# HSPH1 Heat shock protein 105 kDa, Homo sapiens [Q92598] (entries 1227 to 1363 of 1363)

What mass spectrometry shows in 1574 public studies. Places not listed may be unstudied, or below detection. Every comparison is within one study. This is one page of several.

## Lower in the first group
  human HEK293 cells | MRPS31 knockout vs wild type | 2.2x (n=4)
  mitoplasts from human HEK293 cells | ATPAF1, ATPAF2 and FMC1 triple knockout vs wild type | 1.7x (n=2)
  human HEK293T cells | ATP5PD knockout vs wild type | 2.3x (n=3)
  human HEK293T cells | MLN4924 vs DMSO in cysteine-free medium | 2x (n=4)
  human hematopoietic stem cells cultured ex vivo | day 11 vs day 7 of culture | 1.6x (n=4)
  human induced pluripotent stem cells undergoing hepatogenic differentiation | day 12 of hepatogenic differentiation vs day 0 undifferentiated | 3.2x (n=4)
  human induced pluripotent stem cells undergoing hepatogenic differentiation | day 12 of HC3X differentiation vs day 0 undifferentiated | 5.2x (n=4)
  human induced pluripotent stem cells undergoing hepatogenic differentiation | day 20 of HC3X differentiation vs day 0 undifferentiated | 4.3x (n=4)
  human HL-60 clone 15 cells | sodium butyrate (0.5 mM, 5 days) vs undifferentiated | 1.6x (n=4)
  human Hs578T breast cancer cells | CD44 siRNA knockdown vs control | 1.4x (n=3)
  human HT29 colorectal cancer cells | PHD2 and GSTP1 double knockout vs control | 1.6x (n=3)
  human hTERT RPE-1 retinal pigment epithelial cells | ionizing radiation-induced senescence vs proliferating cells | 2.1x (n=4)
  human imBMEP-A immortalized bone marrow erythroid progenitor cells | day 7 vs day 0 of differentiation | 1.8x (n=8)
  induced hepatocytes differentiated from human iPSCs in culture vs human induced pluripotent stem cells | induced hepatocytes vs iPSCs, both control | 2.2x (n=5)
  H9 human embryonic stem cells differentiating into induced neurons by NGN2 induction | day 4 vs day 0 of neuronal differentiation | 1.7x (n=2)
  H9 human embryonic stem cells differentiating into induced neurons by NGN2 induction | day 6 vs day 0 of neuronal differentiation | 1.9x (n=2)
  H9 human embryonic stem cells differentiating into induced neurons by NGN2 induction | day 8 vs day 0 of neuronal differentiation | 1.7x (n=2)
  H9 human embryonic stem cells differentiating into induced neurons by NGN2 induction | day 10 vs day 0 of neuronal differentiation | 1.7x (n=2)
  H9 human embryonic stem cells differentiating into induced neurons by NGN2 induction | day 12 vs day 0 of neuronal differentiation | 1.8x (n=2)
  human iPSC-derived NGN2-induced glial-free excitatory neurons (igNeurons) differentiated from iPSCs | 9 days of differentiation vs undifferentiated iPSCs | 2.1x (n=3)
  human iPSC-derived cardiomyocytes | day 60 vs day 5 of maturation, wild type | 2.7x (n=3)
  human iPSC-derived cardiomyocytes | day 60 vs day 5 of maturation, cTnC D65A mutant | 3.4x (n=3)
  human induced pluripotent stem cells differentiated into keratinocytes in culture | day 17 of differentiation vs day 0 | 2x (n=5)
  human KOLF2.1J iPSCs differentiated into neurons in culture | day 7 of neuronal differentiation vs undifferentiated iPSCs | 1.7x (n=5)
  human KOLF2.1J iPSCs differentiated into neurons in culture | day 10 of neuronal differentiation vs undifferentiated iPSCs | 1.5x (n=5)
  human NGN3-inducible iPSC-derived neurons (NGN3m line) differentiated in culture | day 5 vs day 3 of doxycycline-induced NGN3 differentiation | 1.8x (n=3)
  human Ff-I01 iPSCs differentiated into hepatocyte-like cells in 2D culture | day 7 of differentiation vs day 0 iPSCs | 1.7x (n=3)
  human Ff-I01 iPSCs differentiated into hepatocyte-like cells in 2D culture | day 9 of differentiation vs day 0 iPSCs | 2.1x (n=3)
  human Ff-I01 iPSCs differentiated into hepatocyte-like cells in 2D culture | day 11 of differentiation vs day 0 iPSCs | 3.4x (n=3)
  human Ff-I01 iPSCs differentiated into hepatocyte-like cells in 2D culture | day 13 of differentiation vs day 0 iPSCs | 5.5x (n=3); this study has 2 more such comparisons
  human jejunal enteroids derived from adult stem cells | apical-out suspension culture vs Matrigel culture, both in differentiation medium for 6 days | 2.4x (n=4)
  human K562 cells with SNORD127 gene inactivated | PMA vs untreated, in SNORD127-inactivated cells | 1.8x (n=3)
  human K562 cells with SNORD98 gene inactivated | PMA vs untreated, in SNORD98-inactivated cells | 1.6x (n=4)
  human K562 cells with SNORD91A gene inactivated | PMA vs untreated, in SNORD91A-inactivated cells | 1.7x (n=4)
  RNA-crosslinked protein interphase (OOPS) from human KU812 cells | RUNX1 depletion vs control | 1.4x (n=3)
  human LUHMES cells differentiated towards neurons in culture | day 15 of differentiation vs day 0, wild type | 3.8x (n=3)
  human MCF7 breast cancer cells | long-term estrogen-deprived (LTED) cells in their own estrogen-free medium vs parental cells in normal medium | 1.5x (n=3)
  human MCF7 breast cancer cells | long-term estrogen deprivation vs parental regular medium | 1.7x (n=3)
  human MDA-MB-231 breast cancer cells | CD44 siRNA knockdown vs control | 1.5x (n=3)
  human MDA-MB-231 breast cancer cells | palbociclib (7 days) vs DMSO, in serum-containing medium | 1.8x (n=2)
  human MDA-MB-231 breast cancer cells | palbociclib (7 days) vs DMSO, serum-free medium for the last 24 h | 1.5x (n=3)
  serum-free culture medium of human MDA-MB-231 breast cancer cells | palbociclib (7 days) vs DMSO | 1.3x (n=3)
  human MHH-ES-1 Ewing sarcoma cells with doxycycline-inducible EWSR1-FLI1 shRNA | doxycycline-induced EWSR1-FLI1 knockdown vs untreated | 1.8x (n=3)
  human MOLM-14 acute myeloid leukemia cells | crenolanib plus HPI-1 combination vs DMSO control | 1.3x (n=3)
  extracellular vesicles secreted by human MOLM-14 acute myeloid leukemia cells | 100 nM crenolanib vs DMSO control | 1.5x (n=3)
  extracellular vesicles secreted by human MOLM-14 acute myeloid leukemia cells | 10 nM crenolanib plus 50 nM HPI-1 vs DMSO control | 1.4x (n=3)
  in vitro polarized macrophages derived from blood monocytes of healthy donors | M1 polarization (LPS + IFN-gamma) vs M2 polarization (IL-4 + IL-13) | 1.5x (n=3)
  human PaTu-8902 pancreatic cancer cells | 500 nM brequinar (7 days) vs DMSO | 1.5x (n=3)
  human PaTu-8902 pancreatic cancer cells | 5 uM brequinar (7 days) vs DMSO | 1.4x (n=3)
  human PC3 prostate cancer cells vs human RWPE-1 benign prostate epithelial cells | PC3 prostate cancer cells vs benign RWPE-1 cells, both in MEM | 1.8x (n=3)
  single human PC3 prostate cancer cells | cisplatin-induced drug-resistant cells vs parental | 1.6x (n=72)
  human RD-ES Ewing sarcoma cells with doxycycline-inducible EWSR1-FLI1 shRNA | doxycycline-induced EWSR1-FLI1 knockdown vs untreated | 1.7x (n=3)
  human erythrocytes isolated from peripheral blood vs human circulating reticulocytes isolated from peripheral blood | erythrocytes vs circulating reticulocytes | 2.3x (n=4)
  human ReNcell neural stem cells differentiated into neurons | day 3 vs day 0 of neuronal induction, 2D culture | 1.9x (n=2)
  human ReNcell neural stem cells differentiated into neurons | day 8 vs day 0 of neuronal induction, 2D culture | 1.6x (n=2)
  human ReNcell neural stem cells differentiated into neurons | day 18 vs day 0 of neuronal induction, 2D culture | 1.7x (n=2)
  human ReNcell neural stem cells differentiated into neurons | day 3 vs day 0 of neuronal induction, 3D culture | 1.4x (n=2)
  human RWPE-1 benign prostate epithelial cells | KSFM vs MEM culture medium in RWPE-1 cells | 1.5x (n=3)
  human SH-SY5Y neuroblastoma cells | retinoic acid (7 days) vs vehicle | 1.6x (n=3)
  human SH-SY5Y neuroblastoma cells | retinoic acid in 10% FBS for 6 days vs undifferentiated | 1.7x (n=3)
  human SH-SY5Y neuroblastoma cells | retinoic acid then retinoic acid plus TPA in 10% FBS for 6 days vs undifferentiated | 1.5x (n=3)
  human SH-SY5Y neuroblastoma cells | retinoic acid in 3% FBS for 6 days vs undifferentiated | 1.6x (n=3)
  sonicate fluid from arthroplasty components removed at revision surgery from people | periprosthetic joint infection vs non-infectious arthroplasty failure | 2.1x (n=24)
  patient-derived SU-DIPGXIII diffuse midline glioma cells | FB23-2 (8 µM, 24 h) vs DMSO | 1.6x (n=3)
  human SUM159 breast cancer cells | MZ1-resistant vs parental | 2.1x (n=4)
  human SW620 colorectal cancer cells | oxaliplatin vs untreated, both with OGT knockdown | 1.5x (n=3)
  human SW620 colorectal adenocarcinoma cells vs human SW480 colorectal adenocarcinoma cells | SW620 vs SW480 cells | 1.8x (n=3)
  culture supernatant of human THP-1 cells | TNF plus cycloheximide (4 h) vs before treatment | 1.7x (n=4)
  culture supernatant of human THP-1 cells | TNF plus cycloheximide (24 h) vs before treatment | 2.7x (n=4)
  PMA-differentiated human THP-1 macrophages vs human THP-1 cells | PMA-differentiated M0 macrophages vs undifferentiated THP-1 monocytes | 1.8x (n=3)
  human WaGa Merkel cell carcinoma cells | TA shRNA knockdown vs no knockdown, both with doxycycline for 9 days | 1.6x (n=3)
  human WaGa Merkel cell carcinoma cells | TA shRNA knockdown vs wild type (10 days) | 1.6x (n=3)
  human WI-38 fibroblast cells | aging vs control | 2.1x

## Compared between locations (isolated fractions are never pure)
  extracellular vesicles isolated by density gradient from postmortem brain tissue of individuals with Alzheimer's disease | density fraction 7 (mitochondria-enriched EVs) vs fraction 4 (endo-lysosomal-enriched EVs) | 1.5x lower (n=8)
  extracellular vesicles isolated by density gradient from postmortem brain tissue of individuals with Alzheimer's disease | density fraction 8 vs fraction 1 | 1.7x lower (n=5)
  Homo sapiens cardiac progenitor cells extracellular vesicles | P1 subpopulation vs unfractionated bulk sEVs | 2.9x higher (n=4)
  FACS-sorted T cell populations from peripheral blood of healthy adult volunteers | MAIT cells vs non-MAIT CD8+ T cells | 2x lower (n=3)
  Homo sapiens CD4+ T cells | nucleus vs cytosol, resting cells | 3.7x lower (n=3)
  Homo sapiens CD4+ T cells | membrane/organelle fraction vs cytosol, resting cells | 1.9x lower (n=3)
  cortical brain tissue of healthy adult humans | isolated cerebral vessels vs bulk cortical tissue | 9.5x lower (n=4)
  Homo sapiens cultured cells | nucleus vs cytoplasm in mock-infected cells | 5.4x lower (n=4)
  conditioned medium of human DiFi colorectal cancer cells grown in a 3D hollow-fiber bioreactor | heavy EVs vs small EVs | 6.6x lower (n=4)
  conditioned medium of human DiFi colorectal cancer cells grown in a 3D hollow-fiber bioreactor | non-vesicular fraction vs small EVs | quantified only in Small EVs (n=4)
  laser-capture microdissected formalin-fixed lung tissue from humans | epithelium overlying fibroblastic foci vs IPF alveoli | 3.2x higher (n=11)
  laser-microdissected epithelial cells from human fallopian tube lesions and high-grade serous carcinoma | FOXJ1-positive vs FOXJ1-negative epithelium | 2.5x higher (n=25)
  laser-capture microdissected formalin-fixed lung tissue from humans | fibroblastic foci vs IPF alveoli | 2.6x higher (n=12)
  Homo sapiens foreskin fibroblasts | nuclear vs cytoplasmic fraction, mock-infected | 4.3x lower (n=3)
  Homo sapiens plasma membrane | HBMEC/ciB vs hCMEC/D3 plasma membrane | 2.4x higher (n=3)
  Homo sapiens HEK293F cells | nuclear fraction vs cytoplasmic fraction | 3.5x lower (n=4)
  Homo sapiens | hepatic stellate cells vs hepatocytes | 5x higher (n=3)
  Homo sapiens | HepG2 cells vs PH5CH hepatocytes | 2.2x lower (n=3)
  Homo sapiens | HLE cells vs PH5CH hepatocytes | 1.7x lower (n=3)
  Homo sapiens | HT-29 cells vs iPSCs | 3.1x higher (n=3)
  Homo sapiens iPSC-derived cortical neurons | neurites vs somata, wild-type ZNF804A | 1.5x higher (n=5)
  Homo sapiens | KURAMOCHI vs OVSAHO cells | 1.8x higher (n=6)
  Homo sapiens | liver sinusoidal endothelial cells vs hepatocytes | 6.3x higher (n=3)
  Homo sapiens | low-density vs normal-density neutrophils, both from G-CSF-treated donors | 2.7x higher (n=6)
  laser-microdissected formalin-fixed paraffin-embedded lung sections from people with idiopathic pulmonary fibrosis | blood vessels vs alveoli | 2.8x higher (n=3)
  human neural stem cells | nucleus vs whole cell input | 2.2x lower (n=4)
  human neural stem cells | nucleus vs cytosol | 2.5x lower (n=4)
  Homo sapiens | stroma vs tumor epithelium | 2.3x lower (n=15)
  Homo sapiens | PC3 vs 22RV1 cells, both vehicle controls in full medium | 3.3x higher (n=2)
  Homo sapiens prefrontal cortex | large EVs vs small EVs, both from non-demented controls | 17x higher (n=3, technical repeats)
  Homo sapiens | SCC-25 cells vs HSC-6 cells | 1.8x lower (n=3)
  human SW620 colorectal cancer cells | small extracellular vesicles vs cell lysate | 4.4x lower (n=3)
  human SW620 colorectal cancer cells | large extracellular vesicles vs cell lysate | 2.6x lower (n=3)
  human SW620 colorectal cancer cells | small membrane-bound remnants vs cell lysate | 2x lower (n=3)

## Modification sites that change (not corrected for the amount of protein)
  K655 acetylation (Q92598): human HAP1 cells | HDAC3 knockout with catalytically inactive HDAC3 vs wild type | 1.3x higher (n=3)
  S2 phosphorylation (Q92598): human HaCaT cells | 10% serum (10 min) vs untreated | 3.3x lower (n=4)
  S496 phosphorylation (Q92598): human ML-1 cells | 10% serum (10 min) vs untreated | 2.5x lower (n=4)
  S510 phosphorylation (Q92598): human pancreatic ductal adenocarcinoma cells | copanlisib (24 h) vs vehicle control (24 h) | 2x higher (n=3)
  S510 phosphorylation (Q92598): human pancreatic ductal adenocarcinoma cells | copanlisib plus subasumstat (24 h) vs vehicle control (24 h) | 2x higher (n=3)
  S557 phosphorylation (Q92598): human A549-ACE2 cells | SARS-CoV-2 infection (24 h) vs mock | 1.7x higher (n=3)
  S557 phosphorylation (Q92598): human NCI-H358 lung cancer cells | MRTX1257 (72 h) vs DMSO | 1.9x lower (n=4)
  S557 phosphorylation (Q92598): human MIA PaCa-2 pancreatic cancer cells | MRTX1257 (24 h) vs DMSO | 1.3x lower (n=4)
  S557 phosphorylation (Q92598): human OVCAR5 ovarian cancer cells | cisplatin for 24 h vs untreated, V5 control cells | 4.4x higher (n=4)
  S557 phosphorylation (Q92598): human OVCAR5 ovarian cancer cells | cisplatin for 24 h vs untreated, V5-CT45 cells | 6.6x higher (n=4)
  S557 phosphorylation (Q92598): human pluripotent stem cells differentiating into cerebral organoids | 8 days vs 0 min of differentiation | 1.3x higher (n=4)
  S773 phosphorylation (Q92598): human HaCaT cells | 10% serum (10 min) vs untreated | 45x lower (n=4)
  S809 phosphorylation (Q92598): human 59M ovarian cancer cells | CT45 siRNA vs control siRNA, untreated | 2.3x lower (n=4)
  S809 phosphorylation (Q92598): human NCI-H358 lung cancer cells | MRTX1257 (72 h) vs DMSO | 1.7x lower (n=4)
  S809 phosphorylation (Q92598): human Jurkat T cells | activation for 6 h vs unstimulated | 2.3x higher (n=3)
  S809 phosphorylation (Q92598): human MDA-MB-231 breast cancer cells | 500 nM HSND80 (24 h) vs DMSO | 2.3x lower (n=4)
  S809 phosphorylation (Q92598): human OVCAR5 ovarian cancer cells | cisplatin for 24 h vs untreated, V5-CT45 cells | 2.3x lower (n=4)
  S809 phosphorylation (Q92598): human retinal pigment epithelial cells | USP7 inhibitor (4 h) vs untreated | 1.6x lower (n=2)
  S809 phosphorylation (Q92598): human retinal pigment epithelial cells | okadaic acid vs untreated | 1.6x lower (n=3)
  S809 phosphorylation (Q92598): human skin-derived mast cells cultured from skin | SCF (8 min) vs untreated | 29x lower (n=3)
  S809 phosphorylation (Q92598): human skin-derived mast cells cultured from skin | SCF (30 min) vs untreated | 8.9x lower (n=3)
  S809 phosphorylation (Q92598): human skin-derived mast cells cultured from foreskin tissue | SCF (8 min) vs untreated | 29x lower (n=3)
  S809 phosphorylation (Q92598): human skin-derived mast cells cultured from foreskin tissue | SCF (30 min) vs untreated | 8.9x lower (n=3)
  S852 phosphorylation (Q92598): human OVCAR5 ovarian cancer cells | cisplatin for 24 h vs untreated, V5-CT45 cells | 2.8x lower (n=4)
  T503 phosphorylation (Q92598): human BL-2 Burkitt lymphoma cells | 30 min anti-IgM stimulation vs unstimulated, both with DMSO solvent | 3x higher (n=2)
  T815 phosphorylation (Q92598): human 5637 bladder cancer cells | hypoxia and glucose deprivation vs normoxia and glucose-replete | 2x lower (n=3)
  T815 phosphorylation (Q92598): human MIA PaCa-2 pancreatic cancer cells | MRTX1257 (24 h) vs DMSO | 1.7x lower (n=4)
  T815 phosphorylation (Q92598): human PANC-1 pancreatic carcinoma cells | vvDD-IL2 vaccinia virus infection vs mock | 1.5x lower (n=4)
  T815 phosphorylation (Q92598): human SW-480 colorectal adenocarcinoma cells | LB-100 (4 µM, 12 h) vs untreated | 2.3x higher (n=4)
  Y643 phosphorylation (Q92598): human BL-2 Burkitt lymphoma cells | 30 min anti-IgM stimulation vs unstimulated, both with DMSO solvent | 2.4x higher (n=2)